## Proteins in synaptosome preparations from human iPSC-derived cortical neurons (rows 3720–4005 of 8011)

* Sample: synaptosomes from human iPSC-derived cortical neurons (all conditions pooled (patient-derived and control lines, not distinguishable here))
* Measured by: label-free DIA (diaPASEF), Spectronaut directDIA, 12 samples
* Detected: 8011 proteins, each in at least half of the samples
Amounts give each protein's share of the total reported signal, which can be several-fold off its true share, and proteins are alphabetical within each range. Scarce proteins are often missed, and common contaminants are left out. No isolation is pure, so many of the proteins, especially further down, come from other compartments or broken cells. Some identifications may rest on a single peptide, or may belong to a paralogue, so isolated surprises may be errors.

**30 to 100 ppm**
Gene	Protein name
ABCF3	ATP-binding cassette sub-family F member 3
ACADS	Short-chain specific acyl-CoA dehydrogenase, mitochondrial
ACOX3	Peroxisomal acyl-coenzyme A oxidase 3
ADPGK	ADP-dependent glucokinase
AGPAT3	1-acyl-sn-glycerol-3-phosphate acyltransferase gamma
AHDC1	Transcription factor Gibbin
AKAP17A	A-kinase anchor protein 17A
AMOTL1	Angiomotin-like protein 1
AMOTL2	Angiomotin-like protein 2
ANKRD17	Ankyrin repeat domain-containing protein 17
ANKRD28	Serine/threonine-protein phosphatase 6 regulatory ankyrin repeat subunit A
ANP32E	Acidic leucine-rich nuclear phosphoprotein 32 family member E
ANTXR1	Anthrax toxin receptor 1
APPL2	DCC-interacting protein 13-beta
AQR	RNA helicase aquarius
ARHGEF12	Rho guanine nucleotide exchange factor 12
ARIH1	E3 ubiquitin-protein ligase ARIH1
ARL10	ADP-ribosylation factor-like protein 10
ARL6IP4	ADP-ribosylation factor-like protein 6-interacting protein 4
ARMH3	Armadillo-like helical domain-containing protein 3
ASCC3	Activating signal cointegrator 1 complex subunit 3
ASS1	Argininosuccinate synthase
ATAD3B	ATPase family AAA domain-containing protein 3B
ATF7IP	Activating transcription factor 7-interacting protein 1
ATG7	Ubiquitin-like modifier-activating enzyme ATG7
B3GLCT	Beta-1,3-glucosyltransferase
BAZ1A	Bromodomain adjacent to zinc finger domain protein 1A
BLTP1	Bridge-like lipid transfer protein family member 1
BNIP3L	BCL2/adenovirus E1B 19 kDa protein-interacting protein 3-like
BRCC3	Lys-63-specific deubiquitinase BRCC36
BRK1	Protein BRICK1
BSCL2	Seipin
C11orf54	Ester hydrolase C11orf54
C1orf174	UPF0688 protein C1orf174
CA12	Carbonic anhydrase 12
CACNB1	Voltage-dependent L-type calcium channel subunit beta-1
CACNB4	Voltage-dependent L-type calcium channel subunit beta-4
CAMLG	Guided entry of tail-anchored proteins factor CAMLG
CARMIL3	Capping protein, Arp2/3 and myosin-I linker protein 3
CCDC127	Coiled-coil domain-containing protein 127
CCDC85C	Coiled-coil domain-containing protein 85C
CCN1	CCN family member 1
CCNK	Cyclin-K
CD151	CD151 antigen
CDK11B	Cyclin-dependent kinase 11B
CETN2	Centrin-2
CFL2	Cofilin-2
CHD3	Chromodomain-helicase-DNA-binding protein 3
CNOT4	CCR4-NOT transcription complex subunit 4
COA6	Cytochrome c oxidase assembly factor 6 homolog
COL6A1	Collagen alpha-1(VI) chain
COQ3	Ubiquinone biosynthesis O-methyltransferase, mitochondrial
COQ5	2-methoxy-6-polyprenyl-1,4-benzoquinol methylase, mitochondrial
COQ6	Ubiquinone biosynthesis monooxygenase COQ6, mitochondrial
CRABP2	Cellular retinoic acid-binding protein 2
CRADD	Death domain-containing protein CRADD
CTDNEP1	CTD nuclear envelope phosphatase 1
CUTA	Protein CutA
CUX1	Protein CASP
DCAF16	DDB1- and CUL4-associated factor 16
DCP1A	mRNA-decapping enzyme 1A
DENND5B	DENN domain-containing protein 5B
DHRS1	Dehydrogenase/reductase SDR family member 1
DIDO1	Death-inducer obliterator 1
DIP2A	Disco-interacting protein 2 homolog A
DMWD	Dystrophia myotonica WD repeat-containing protein
DNAJC10	DnaJ homolog subfamily C member 10
DNASE2	Deoxyribonuclease-2-alpha
DNMBP	Dynamin-binding protein
DOLPP1	Dolichyldiphosphatase 1
DPY19L3	Protein C-mannosyl-transferase DPY19L3
DTD2	D-aminoacyl-tRNA deacylase 2
DVL3	Segment polarity protein dishevelled homolog DVL-3
ECPAS	Proteasome adapter and scaffold protein ECM29
EIF3J	Eukaryotic translation initiation factor 3 subunit J
EIPR1	EARP and GARP complex-interacting protein 1
ELP2	Elongator complex protein 2
EMG1	Ribosomal RNA small subunit methyltransferase NEP1
EPHA3	Ephrin type-A receptor 3
EPHB4	Ephrin type-B receptor 4
ERBB4	Receptor tyrosine-protein kinase erbB-4
ETV5/ETV1	ETS translocation variant 5
EXOSC8	Exosome complex component RRP43
FAM98A	Protein FAM98A
FBXO44	F-box only protein 44
FBXW9	F-box/WD repeat-containing protein 9
FERRY3	Ferry endosomal RAB5 effector complex subunit 3
FNTB	Protein farnesyltransferase subunit beta
FRG1	Protein FRG1
GABBR2	Gamma-aminobutyric acid type B receptor subunit 2
GALT	Galactose-1-phosphate uridylyltransferase
GCC2	GRIP and coiled-coil domain-containing protein 2
GCLM	Glutamate--cysteine ligase regulatory subunit
GDPD2	Glycerophosphoinositol inositolphosphodiesterase GDPD2
GEMIN5	Gem-associated protein 5
GFM2	Ribosome-releasing factor 2, mitochondrial
GNG7	Guanine nucleotide-binding protein G(I)/G(S)/G(O) subunit gamma-7
GOLGA7B	Golgin subfamily A member 7B
GTF3C3	General transcription factor 3C polypeptide 3
HECTD1	E3 ubiquitin-protein ligase HECTD1
HECTD3	E3 ubiquitin-protein ligase HECTD3
HERC4	Probable E3 ubiquitin-protein ligase HERC4
HEXIM1	Protein HEXIM1
HK2	Hexokinase-2
HM13	Signal peptide peptidase
HS2ST1	Heparan sulfate 2-O-sulfotransferase 1
HSD17B11	Estradiol 17-beta-dehydrogenase 11
HSP90AB2P	Putative heat shock protein HSP 90-beta 2
ICMT	Protein-S-isoprenylcysteine O-methyltransferase
IFIT5	Interferon-induced protein with tetratricopeptide repeats 5
IGLON5	IgLON family member 5
JMJD6	Bifunctional arginine demethylase and lysyl-hydroxylase JMJD6
JMY	Junction-mediating and -regulatory protein
KATNAL1	Katanin p60 ATPase-containing subunit A-like 1
KIAA1671	Uncharacterized protein KIAA1671
LDAF1	Lipid droplet assembly factor 1
LIMD1	LIM domain-containing protein 1
LIX1L	LIX1-like protein
LRATD2	Protein LRATD2
LRRC20	Leucine-rich repeat-containing protein 20
LRRC7	Leucine-rich repeat-containing protein 7
LRRTM4	Leucine-rich repeat transmembrane neuronal protein 4
LYRM1	LYR motif-containing protein 1
MAD2L1	Mitotic spindle assembly checkpoint protein MAD2A
MADD	MAP kinase-activating death domain protein
MAGED4	Melanoma-associated antigen D4
MAPK3	Mitogen-activated protein kinase 3
MAPKAPK2	MAP kinase-activated protein kinase 2
MBNL1	Muscleblind-like protein 1
MCAT	Malonyl-CoA-acyl carrier protein transacylase, mitochondrial
MCM2	DNA replication licensing factor MCM2
MED4	Mediator of RNA polymerase II transcription subunit 4
MIA2	Melanoma inhibitory activity protein 2
MICAL1	[F-actin]-monooxygenase MICAL1
MIPEP	Mitochondrial intermediate peptidase
MLLT1	Protein ENL
MLST8	Target of rapamycin complex subunit LST8
MORC2	ATPase MORC2
MORN4	MORN repeat-containing protein 4
MRPL51	Large ribosomal subunit protein mL51
MRPL53	Large ribosomal subunit protein mL53
MRPS25	Small ribosomal subunit protein mS25
MRPS35	Small ribosomal subunit protein mS35
MRTFB	Myocardin-related transcription factor B
MTMR14	Phosphatidylinositol-3,5-bisphosphate 3-phosphatase MTMR14
MTR	Methionine synthase
MTREX	Exosome RNA helicase MTR4
NAA25	N-alpha-acetyltransferase 25, NatB auxiliary subunit
NCAN	Neurocan core protein
NCOR1	Nuclear receptor corepressor 1
NDE1	Nuclear distribution protein nudE homolog 1
NDUFAF7	Protein arginine methyltransferase NDUFAF7, mitochondrial
NELFB	Negative elongation factor B
NLE1	Notchless protein homolog 1
NUP54	Nucleoporin p54
OBI1	ORC ubiquitin ligase 1
ODR4	Protein odr-4 homolog
OPA3	Optic atrophy 3 protein
OS9	Protein OS-9
OSBPL11	Oxysterol-binding protein-related protein 11
P4HTM	Transmembrane prolyl 4-hydroxylase
PALM2AKAP2	PALM2-AKAP2 fusion protein
PBX1	Pre-B-cell leukemia transcription factor 1
PCBP4	Poly(rC)-binding protein 4
PCDHGB4	Protocadherin gamma-B4
PCDHGB6	Protocadherin gamma-B6
PDCD2L	Programmed cell death protein 2-like
PDXDC1	Pyridoxal-dependent decarboxylase domain-containing protein 1
PDZRN3	E3 ubiquitin-protein ligase PDZRN3
PGM3	Phosphoacetylglucosamine mutase
PGP	Glycerol-3-phosphate phosphatase
PHF6	PHD finger protein 6
PI4KA	Phosphatidylinositol 4-kinase alpha
PIK3R2	Phosphatidylinositol 3-kinase regulatory subunit beta
PLBD2	Putative phospholipase B-like 2
PLXNB1	Plexin-B1
PNISR	Arginine/serine-rich protein PNISR
POLE3	DNA polymerase epsilon subunit 3
POLG2	DNA polymerase subunit gamma-2
POLR2B	DNA-directed RNA polymerase II subunit RPB2
POMK	Protein O-mannose kinase
PPFIA1	Liprin-alpha-1
PPHLN1	Periphilin-1
PPIP5K2	Inositol hexakisphosphate and diphosphoinositol-pentakisphosphate kinase 2
PPM1L	Protein phosphatase 1L
PPP1R12B	Protein phosphatase 1 regulatory subunit 12B
PPT2	Lysosomal thioesterase PPT2
PRKAA1	5'-AMP-activated protein kinase catalytic subunit alpha-1
PRPF3	U4/U6 small nuclear ribonucleoprotein Prp3
PRXL2B	Prostamide/prostaglandin F synthase
PTGR2	Prostaglandin reductase 2
R3HDM1	R3H domain-containing protein 1
RAB3B	Ras-related protein Rab-3B
RABGGTB	Geranylgeranyl transferase type-2 subunit beta
RBIS	Ribosomal biogenesis factor
RBM27	RNA-binding protein 27
RCOR1	REST corepressor 1
RELCH	RAB11-binding protein RELCH
RFC2	Replication factor C subunit 2
RPL37	Large ribosomal subunit protein eL37
RPRD1A	Regulation of nuclear pre-mRNA domain-containing protein 1A
RSL1D1	Ribosomal L1 domain-containing protein 1
RTF1	RNA polymerase-associated protein RTF1 homolog
RTN4IP1	NAD(P)H oxidoreductase RTN4IP1, mitochondrial
SAMD14	Sterile alpha motif domain-containing protein 14
SAMHD1	Deoxynucleoside triphosphate triphosphohydrolase SAMHD1
SAP30BP	SAP30-binding protein
SCAMP2	Secretory carrier-associated membrane protein 2
SDC1	Syndecan-1
SEC23IP	SEC23-interacting protein
SF3B5	Splicing factor 3B subunit 5
SH3BGRL2	SH3 domain-binding glutamic acid-rich-like protein 2
SHOC2	Leucine-rich repeat protein SHOC-2
SIGMAR1	Sigma non-opioid intracellular receptor 1
SLC25A19	Mitochondrial thiamine pyrophosphate carrier
SLC25A23	Mitochondrial adenyl nucleotide antiporter SLC25A23
SLC25A46	Mitochondrial outer membrane protein SLC25A46
SLC32A1	Vesicular inhibitory amino acid transporter
SLC35B1	Solute carrier family 35 member B1
SLC8A1	Sodium/calcium exchanger 1
SLIT1	Slit homolog 1 protein
SMARCA1	SWI/SNF-related matrix-associated actin-dependent regulator of chromatin subfamily A member 1
SMIM13	Small integral membrane protein 13
SMYD5	Protein-lysine N-trimethyltransferase SMYD5
SNUPN	Snurportin-1
SNX30	Sorting nexin-30
SOD1	Superoxide dismutase [Cu-Zn]
SON	Protein SON
SPARC	SPARC
SPART	Spartin
SPC24	Kinetochore protein Spc24
SPG21	Maspardin
SPG7	Mitochondrial inner membrane m-AAA protease component paraplegin
SPRED1	Sprouty-related, EVH1 domain-containing protein 1
SPTB	Spectrin beta chain, erythrocytic
SREK1	Splicing regulatory glutamine/lysine-rich protein 1
STK11IP	Serine/threonine-protein kinase 11-interacting protein
STK25	Serine/threonine-protein kinase 25
STK32C	Serine/threonine-protein kinase 32C
STON2	Stonin-2
STX16	Syntaxin-16
SYNM	Synemin
SYPL1	Synaptophysin-like protein 1
TACC3	Transforming acidic coiled-coil-containing protein 3
TBC1D7	TBC1 domain family member 7
TBCK	TBC domain-containing protein kinase-like protein
TDRKH	Tudor and KH domain-containing protein
TIA1	Cytotoxic granule associated RNA binding protein TIA1
TIMM29	Mitochondrial import inner membrane translocase subunit Tim29
TIMP2	Metalloproteinase inhibitor 2
TLE1	Transducin-like enhancer protein 1
TMED3	Transmembrane emp24 domain-containing protein 3
TMEM231	Transmembrane protein 231
TMEM47	Transmembrane protein 47
TNIP1	TNFAIP3-interacting protein 1
TOMM20	Mitochondrial import receptor subunit TOM20 homolog
TRAF3	TNF receptor-associated factor 3
TRIM33	E3 ubiquitin-protein ligase TRIM33
TRIQK	Triple QxxK/R motif-containing protein
TRMT5	tRNA (guanine(37)-N(1))-methyltransferase
TSC22D4	TSC22 domain family protein 4
TTC19	Tetratricopeptide repeat protein 19, mitochondrial
UBAC2	Ubiquitin-associated domain-containing protein 2
UBQLN1	Ubiquilin-1
UGGT2	UDP-glucose:glycoprotein glucosyltransferase 2
UNG	Uracil-DNA glycosylase
USP19	Ubiquitin carboxyl-terminal hydrolase 19
USP46	Ubiquitin carboxyl-terminal hydrolase 46
VIRMA	Protein virilizer homolog
VMP1	Vacuole membrane protein 1
VPS13A	Intermembrane lipid transfer protein VPS13A
VPS36	Vacuolar protein-sorting-associated protein 36
VPS37A	Vacuolar protein sorting-associated protein 37A
WARS2	Tryptophan--tRNA ligase, mitochondrial
WBP4	WW domain-binding protein 4
WDR26	WD repeat-containing protein 26
WWP1	NEDD4-like E3 ubiquitin-protein ligase WWP1
XRN1	5'-3' exoribonuclease 1
YIPF4	Protein YIPF4
ZBTB18	Zinc finger and BTB domain-containing protein 18
ZCCHC17	Zinc finger CCHC domain-containing protein 17
ZCCHC8	Zinc finger CCHC domain-containing protein 8
ZFP36L2	mRNA decay activator protein ZFP36L2
ZNRF1	E3 ubiquitin-protein ligase ZNRF1
ZPR1	Zinc finger protein ZPR1
ZSCAN18	Zinc finger and SCAN domain-containing protein 18